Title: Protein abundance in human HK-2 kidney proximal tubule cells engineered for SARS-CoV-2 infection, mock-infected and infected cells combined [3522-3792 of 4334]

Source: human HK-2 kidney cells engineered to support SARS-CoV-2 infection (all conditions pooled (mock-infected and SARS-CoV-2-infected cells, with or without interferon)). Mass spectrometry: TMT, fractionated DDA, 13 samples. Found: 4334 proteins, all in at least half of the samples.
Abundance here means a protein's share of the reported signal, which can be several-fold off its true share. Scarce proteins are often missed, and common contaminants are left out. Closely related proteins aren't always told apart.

rank	gene	description	share (ppm)
3522	PLEKHA2	Pleckstrin homology domain-containing family A member 2	16
3523	ZNG1F/ZNG1C/ZNG1E/…	Zinc-regulated GTPase metalloprotein activator 1F	16
3524	POLE	DNA polymerase epsilon catalytic subunit A	16
3525	ANKRD52	Serine/threonine-protein phosphatase 6 regulatory ankyrin repeat subunit C	15
3526	FBXO2	F-box only protein 2	15
3527	STX18	Syntaxin-18	15
3528	MKRN2	E3 ubiquitin-protein ligase makorin-2	15
3529	ZNF143	Zinc finger protein 143	15
3530	SKIC3	Superkiller complex protein 3	15
3531	AP1S1	AP-1 complex subunit sigma-1A	15
3532	RPTOR	Regulatory-associated protein of mTOR	15
3533	RILPL1	RILP-like protein 1	15
3534	CHAF1A	Chromatin assembly factor 1 subunit A	15
3535	MMUT	Methylmalonyl-CoA mutase, mitochondrial	15
3536	FOLR1	Folate receptor alpha	15
3537	DLGAP4	Disks large-associated protein 4	15
3538	HDAC7	Histone deacetylase 7	15
3539	HABP4	Intracellular hyaluronan-binding protein 4	15
3540	GATD1	Glutamine amidotransferase-like class 1 domain-containing protein 1	15
3541	ORC6	Origin recognition complex subunit 6	15
3542	LGMN	Legumain	15
3543	ITM2B	Integral membrane protein 2B	15
3544	ATP5MF-PTCD1	Pentatricopeptide repeat-containing protein 1, mitochondrial	15
3545	RALGPS2	Ras-specific guanine nucleotide-releasing factor RalGPS2	15
3546	DYNLT1	Dynein light chain Tctex-type 1	15
3547	ECE1	Endothelin-converting enzyme 1	15
3548	ZNF709/ZNF20/ZNF564	Zinc finger protein 709	15
3549	MAU2	MAU2 chromatid cohesion factor homolog	15
3550	ZC3H13	Zinc finger CCCH domain-containing protein 13	15
3551	DLGAP5	Disks large-associated protein 5	15
3552	PHF2/PHF8	Lysine-specific demethylase PHF2	15
3553	INHBA	Inhibin beta A chain	15
3554	FOSL1	Fos-related antigen 1	15
3555	SIRT1	NAD-dependent protein deacetylase sirtuin-1	15
3556	ZNF629	Zinc finger protein 629	15
3557	ALAD	Delta-aminolevulinic acid dehydratase	15
3558	EIF4E2	Eukaryotic translation initiation factor 4E type 2	15
3559	TRMT5	tRNA (guanine(37)-N(1))-methyltransferase	15
3560	ARFGEF1	Brefeldin A-inhibited guanine nucleotide-exchange protein 1	15
3561	COL6A2	Collagen alpha-2(VI) chain	15
3562	AK6	Adenylate kinase isoenzyme 6	15
3563	TRAPPC6B	Trafficking protein particle complex subunit 6B	15
3564	ARF5	ADP-ribosylation factor 5	15
3565	EPHA2	Ephrin type-A receptor 2	15
3566	TPST1	Protein-tyrosine sulfotransferase 1	15
3567	RBMXL1	RNA binding motif protein, X-linked-like-1	15
3568	TMCO1	Calcium load-activated calcium channel	15
3569	PMS2/PMS2CL	Mismatch repair endonuclease PMS2	14
3570	BLOC1S5	Biogenesis of lysosome-related organelles complex 1 subunit 5	14
3571	STX16	Syntaxin-16	14
3572	FRMD8	FERM domain-containing protein 8	14
3573	CHMP6	Charged multivesicular body protein 6	14
3574	AFG2A	ATPase family gene 2 protein homolog A	14
3575	ZNHIT3	Zinc finger HIT domain-containing protein 3	14
3576	RP2	Protein XRP2	14
3577	DCP1A	mRNA-decapping enzyme 1A	14
3578	RNF113A	E3 ubiquitin-protein ligase RNF113A	14
3579	VPS18	Vacuolar protein sorting-associated protein 18 homolog	14
3580	KTI12	Protein KTI12 homolog	14
3581	RRP8	Ribosomal RNA-processing protein 8	14
3582	ZBTB11	Zinc finger and BTB domain-containing protein 11	14
3583	MAPK3	Mitogen-activated protein kinase 3	14
3584	CDK16	Cyclin-dependent kinase 16	14
3585	QSOX2	Sulfhydryl oxidase 2	14
3586	SCO2	Protein SCO2 homolog, mitochondrial	14
3587	FNDC3A	Fibronectin type-III domain-containing protein 3A	14
3588	PPP4R3A	Serine/threonine-protein phosphatase 4 regulatory subunit 3A	14
3589	SLC26A6	Solute carrier family 26 member 6	14
3590	ECHDC1	Ethylmalonyl-CoA decarboxylase	14
3591	NKAPD1	Uncharacterized protein NKAPD1	14
3592	MTR	Methionine synthase	14
3593	MPP2	MAGUK p55 subfamily member 2	14
3594	DHCR7	7-dehydrocholesterol reductase	14
3595	NVL	Nuclear valosin-containing protein-like	14
3596	BLOC1S3	Biogenesis of lysosome-related organelles complex 1 subunit 3	14
3597	VIRMA	Protein virilizer homolog	14
3598	WBP4	WW domain-binding protein 4	14
3599	STRN4	Striatin-4	14
3600	WDR46	WD repeat-containing protein 46	14
3601	SPOUT1	28S rRNA (uridine-N(3))-methyltransferase	14
3602	SMIM20	Small integral membrane protein 20	14
3603	XPOT	Exportin-T	14
3604	SH3PXD2B	SH3 and PX domain-containing protein 2B	14
3605	LTBP4	Latent-transforming growth factor beta-binding protein 4	14
3606	PAAF1	Proteasomal ATPase-associated factor 1	14
3607	TIA1	Cytotoxic granule associated RNA binding protein TIA1	14
3608	SHPK	Sedoheptulokinase	13
3609	SNAP29	Synaptosomal-associated protein 29	13
3610	WDR33	pre-mRNA 3' end processing protein WDR33	13
3611	ZNF646	Zinc finger protein 646	13
3612	UTP3	Something about silencing protein 10	13
3613	LAMB2	Laminin subunit beta-2	13
3614	SEC24B	Protein transport protein Sec24B	13
3615	STX12	Syntaxin-12	13
3616	TIMMDC1	Complex I assembly factor TIMMDC1, mitochondrial	13
3617	BPTF	Nucleosome-remodeling factor subunit BPTF	13
3618	NFX1	Transcriptional repressor NF-X1	13
3619	GSK3A	Glycogen synthase kinase-3 alpha	13
3620	OSGEP	tRNA N6-adenosine threonylcarbamoyltransferase	13
3621	FOSL2	Fos-related antigen 2	13
3622	SMPD4	Sphingomyelin phosphodiesterase 4	13
3623	DCAF13	DDB1- and CUL4-associated factor 13	13
3624	ALKBH4	Alpha-ketoglutarate-dependent dioxygenase alkB homolog 4	13
3625	CNOT11	CCR4-NOT transcription complex subunit 11	13
3626	MRPL33	Large ribosomal subunit protein bL33m	13
3627	UTP11	Probable U3 small nucleolar RNA-associated protein 11	13
3628	ZKSCAN1	Zinc finger protein with KRAB and SCAN domains 1	13
3629	GNG10/DNAJC25	Guanine nucleotide-binding protein G(I)/G(S)/G(O) subunit gamma-10	13
3630	SKIC2	Superkiller complex protein 2	13
3631	XPO7	Exportin-7	13
3632	NF2	Merlin	13
3633	GFUS	GDP-L-fucose synthase	13
3634	EMILIN2	EMILIN-2	13
3635	PSMB10	Proteasome subunit beta type-10	13
3636	TMEM214	Transmembrane protein 214	13
3637	ZNF330	Zinc finger protein 330	13
3638	BACC1	BPTF-associated chromatin complex component 1	13
3639	BMP1	Bone morphogenetic protein 1	13
3640	RTN4IP1	NAD(P)H oxidoreductase RTN4IP1, mitochondrial	13
3641	IL4I1	L-amino-acid oxidase	13
3642	LHPP	Phospholysine phosphohistidine inorganic pyrophosphate phosphatase	13
3643	INTS3	Integrator complex subunit 3	13
3644	SPEN	Msx2-interacting protein	13
3645	ATF7/ATF2	Cyclic AMP-dependent transcription factor ATF-7	13
3646	MRPS12	Small ribosomal subunit protein uS12m	13
3647	ABLIM3	Actin-binding LIM protein 3	13
3648	SNX8	Sorting nexin-8	13
3649	NDUFA11	NADH dehydrogenase [ubiquinone] 1 alpha subcomplex subunit 11	13
3650	GNG4	Guanine nucleotide-binding protein G(I)/G(S)/G(O) subunit gamma-4	13
3651	CTSC	Dipeptidyl peptidase 1	12
3652	NELFCD	Negative elongation factor C/D	12
3653	PACS1	Phosphofurin acidic cluster sorting protein 1	12
3654	RNASEH2C	Ribonuclease H2 subunit C	12
3655	NDUFS5	NADH dehydrogenase [ubiquinone] iron-sulfur protein 5	12
3656	HSPA13	Heat shock 70 kDa protein 13	12
3657	DERA	Deoxyribose-phosphate aldolase	12
3658	CDR2	Cerebellar degeneration-related protein 2	12
3659	TRIM21	E3 ubiquitin-protein ligase TRIM21	12
3660	ITGB5	Integrin beta-5	12
3661	ZNF512	Zinc finger protein 512	12
3662	CHRAC1	Chromatin accessibility complex protein 1	12
3663	POP4	Ribonuclease P protein subunit p29	12
3664	NF1	Neurofibromin	12
3665	TEX10	Testis-expressed protein 10	12
3666	FRYL	Protein furry homolog-like	12
3667	ITGA2	Integrin alpha-2	12
3668	CERT1	Ceramide transfer protein	12
3669	RICTOR	Rapamycin-insensitive companion of mTOR	12
3670	EIF4EBP1	Eukaryotic translation initiation factor 4E-binding protein 1	12
3671	MTM1	Myotubularin	12
3672	ZMYM2	Zinc finger MYM-type protein 2	12
3673	CWC22	Pre-mRNA-splicing factor CWC22 homolog	12
3674	MRPS33	Small ribosomal subunit protein mS33	12
3675	ABRAXAS2	BRISC complex subunit Abraxas 2	12
3676	USP36	Ubiquitin carboxyl-terminal hydrolase 36	12
3677	SPTLC2	Serine palmitoyltransferase 2	12
3678	CLSPN	Claspin	12
3679	LAMTOR2	Ragulator complex protein LAMTOR2	12
3680	PPP2R5C	Serine/threonine-protein phosphatase 2A 56 kDa regulatory subunit gamma isoform	12
3681	SRCAP	Helicase SRCAP	12
3682	CDC27	Cell division cycle protein 27 homolog	12
3683	AFF4	AF4/FMR2 family member 4	12
3684	LRRC57	Leucine-rich repeat-containing protein 57	12
3685	ZGRF1	5'-3' DNA helicase ZGRF1	12
3686	TBC1D10A	TBC1 domain family member 10A	12
3687	CDC42EP4	Cdc42 effector protein 4	12
3688	LDLR	Low-density lipoprotein receptor	12
3689	STT3A	Dolichyl-diphosphooligosaccharide--protein glycosyltransferase subunit STT3A	12
3690	FOXP1	Forkhead box protein P1	12
3691	DDX10	Probable ATP-dependent RNA helicase DDX10	12
3692	THG1L	Probable tRNA(His) guanylyltransferase	12
3693	ARHGEF40	Rho guanine nucleotide exchange factor 40	12
3694	IFT25	Intraflagellar transport protein 25 homolog	12
3695	BLOC1S1	Biogenesis of lysosome-related organelles complex 1 subunit 1	12
3696	MAGED1	Melanoma-associated antigen D1	12
3697	LRRC8A	Volume-regulated anion channel subunit LRRC8A	12
3698	FRMD6	FERM domain-containing protein 6	12
3699	ARHGAP5	Rho GTPase-activating protein 5	12
3700	PALS1	Protein PALS1	12
3701	SNX4	Sorting nexin-4	12
3702	EPB41	Protein 4.1	12
3703	ABCB8	Mitochondrial potassium channel ATP-binding subunit	11
3704	HAUS7	HAUS augmin-like complex subunit 7	11
3705	DHODH	Dihydroorotate dehydrogenase (quinone), mitochondrial	11
3706	VPS37B	Vacuolar protein sorting-associated protein 37B	11
3707	CEP131	Centrosomal protein of 131 kDa	11
3708	PIGK	GPI-anchor transamidase	11
3709	ATG16L1	Autophagy-related protein 16-1	11
3710	APOBEC3B/APOBEC3A/APOBEC3D	DNA dC->dU-editing enzyme APOBEC-3B	11
3711	FAM210A	Protein FAM210A	11
3712	EIF2B5	Translation initiation factor eIF2B subunit epsilon	11
3713	PM20D2	Xaa-Arg dipeptidase	11
3714	RIOX1	Ribosomal oxygenase 1	11
3715	TAB1	TGF-beta-activated kinase 1 and MAP3K7-binding protein 1	11
3716	ARHGAP18	Rho GTPase-activating protein 18	11
3717	GXYLT1	Glucoside xylosyltransferase 1	11
3718	BPHL	Serine hydrolase BPHL	11
3719	NIBAN1	Protein Niban 1	11
3720	UIMC1	BRCA1-A complex subunit RAP80	11
3721	PRKAB1	5'-AMP-activated protein kinase subunit beta-1	11
3722	ABHD11	sn-1-specific diacylglycerol lipase ABHD11	11
3723	GLIPR2	Golgi-associated plant pathogenesis-related protein 1	11
3724	NR2C2AP	Nuclear receptor 2C2-associated protein	11
3725	MTIF2	Translation initiation factor IF-2, mitochondrial	11
3726	SEPTIN4	Septin-4	11
3727	CEP350	Centrosome-associated protein 350	11
3728	ECT2	Protein ECT2	11
3729	NSL1	Kinetochore-associated protein NSL1 homolog	11
3730	CDC123	Translation initiation factor eIF2 assembly protein	11
3731	SAMD1	Sterile alpha motif domain-containing protein 1	11
3732	TNIP1	TNFAIP3-interacting protein 1	11
3733	SEC23B	Protein transport protein Sec23B	11
3734	SCARF2	Scavenger receptor class F member 2	11
3735	SENP3	Sentrin-specific protease 3	11
3736	WDR36	WD repeat-containing protein 36	11
3737	RXRB	Retinoic acid receptor RXR-beta	11
3738	WDR48	WD repeat-containing protein 48	11
3739	ARHGAP31	Rho GTPase-activating protein 31	11
3740	NFKBIZ	NF-kappa-B inhibitor zeta	11
3741	SPOCK1	Testican-1	11
3742	DUS3L	tRNA-dihydrouridine(47) synthase [NAD(P)(+)]-like	11
3743	DSE	Dermatan-sulfate epimerase	11
3744	ANGPTL4	Angiopoietin-related protein 4	11
3745	GPSM1	G-protein-signaling modulator 1	11
3746	MID1	E3 ubiquitin-protein ligase Midline-1	11
3747	GALNT14	Polypeptide N-acetylgalactosaminyltransferase 14	11
3748	GALNT10	Polypeptide N-acetylgalactosaminyltransferase 10	11
3749	ZBTB38	Zinc finger and BTB domain-containing protein 38	11
3750	MSTO1/APOB	Protein misato homolog 1	11
3751	TAOK2	Serine/threonine-protein kinase TAO2	11
3752	SIPA1	Signal-induced proliferation-associated protein 1	11
3753	ZDHHC5	Palmitoyltransferase ZDHHC5	11
3754	ACSF3	Malonate--CoA ligase ACSF3, mitochondrial	11
3755	FMNL2	Formin-like protein 2	11
3756	TBC1D22B/TBC1D22A	TBC1 domain family member 22B	11
3757	MPDZ	Multiple PDZ domain protein	11
3758	EFL1	Elongation factor-like GTPase 1	11
3759	OGFOD3	2-oxoglutarate and iron-dependent oxygenase domain-containing protein 3	11
3760	CEP170B	Centrosomal protein of 170 kDa protein B	11
3761	CCDC117	Coiled-coil domain-containing protein 117	11
3762	SETD3	Actin-histidine N-methyltransferase	11
3763	RSRC2	Arginine/serine-rich coiled-coil protein 2	11
3764	HS2ST1	Heparan sulfate 2-O-sulfotransferase 1	11
3765	C15orf40	UPF0235 protein C15orf40	11
3766	LSM14B	Protein LSM14 homolog B	11
3767	PWP2	Periodic tryptophan protein 2 homolog	11
3768	UBE2F	NEDD8-conjugating enzyme UBE2F	11
3769	ZNF581	Zinc finger protein 581	11
3770	CLEC4E	C-type lectin domain family 4 member E	11
3771	STAG3	Cohesin subunit SA-3	10
3772	CCM2	Cerebral cavernous malformations 2 protein	10
3773	OGFOD1	Prolyl 3-hydroxylase OGFOD1	10
3774	RALBP1	RalA-binding protein 1	10
3775	EPCAM	Epithelial cell adhesion molecule	10
3776	CD81	CD81 antigen	10
3777	HELZ	Probable helicase with zinc finger domain	10
3778	MED4	Mediator of RNA polymerase II transcription subunit 4	10
3779	CHD2	Chromodomain-helicase-DNA-binding protein 2	10
3780	ABCA1	Phospholipid-transporting ATPase ABCA1	10
3781	GABARAPL2	Gamma-aminobutyric acid receptor-associated protein-like 2	10
3782	ZNF316	Zinc finger protein 316	10
3783	ASAH1	Acid ceramidase	10
3784	SEMA4D	Semaphorin-4D	10
3785	SPTBN2	Spectrin beta chain, non-erythrocytic 2	10
3786	KCTD5	BTB/POZ domain-containing protein KCTD5	10
3787	KYAT3	Kynurenine--oxoglutarate transaminase 3	10
3788	RUNX3/RUNX2	Runt-related transcription factor 3	10
3789	RNF31	E3 ubiquitin-protein ligase RNF31	10
3790	WASF1	Actin-binding protein WASF1	10
3791	BABAM1	BRISC and BRCA1-A complex member 1	10
3792	COL1A1	Collagen alpha-1(I) chain	10